ech-5, Enoyl-CoA Hydratase in Caenorhabditis elegans [O45106]

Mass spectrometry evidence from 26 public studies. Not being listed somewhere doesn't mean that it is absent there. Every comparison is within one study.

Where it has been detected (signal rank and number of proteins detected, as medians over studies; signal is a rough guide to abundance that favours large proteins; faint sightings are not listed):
  whole body | rank 710 of 4700 (7 studies, 600 to 1000)
  whole animal | rank 850 of 4700 (4 studies, 780 to 920)
  dauer larva | rank 690 of 3100 (1 study)
  whole organism | rank 830 of 4100 (6 studies, 640 to 1200)
  young adult | rank 930 of 5200 (2 studies, 880 to 970)
  intestine | rank 640 of 2100 (1 study)
  larva | rank 940 of 3300 (1 study)
  gonad | rank 830 of 2500 (1 study)
  L4 larva | rank 700 of 1700 (1 study)
  adult worm | rank 1100 of 2100 (1 study)
  whole worm | rank 900 of 1400 (1 study)

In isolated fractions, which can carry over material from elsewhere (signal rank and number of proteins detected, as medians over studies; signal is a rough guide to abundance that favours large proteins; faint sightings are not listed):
  whole-animal lysate, insoluble fraction | rank 360 of 2700 (1 study)
  whole animal, insoluble fraction | rank 740 of 3900 (1 study)
  whole-animal lysate, soluble fraction | rank 750 of 4000 (1 study)

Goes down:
  adult day 10 vs adult day 1 [single whole adult Caenorhabditis elegans worms]: 1.5x (n=10)
  L3 larvae (exiting dauer) vs dauer larvae [whole daf-2(e1370) mutant Caenorhabditis elegans larvae]: 1.9x (n=3)
  day 6 vs day 0, wild type [insoluble protein aggregates from Caenorhabditis elegans]: 2.7x (n=3)
  day 5 vs day 1 of adulthood, wild type [whole adult C. elegans worms]: 2.1x (n=4)
  day 15 vs day 1 of adulthood, wild type [whole adult C. elegans worms]: 3.1x (n=4)

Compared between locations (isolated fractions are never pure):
  gonad vs intestine, single-worm tissue [Caenorhabditis elegans]: 1.8x lower (n=6)
  gonad vs intestine, tissue pooled from five worms [Caenorhabditis elegans]: 2.6x lower (n=4)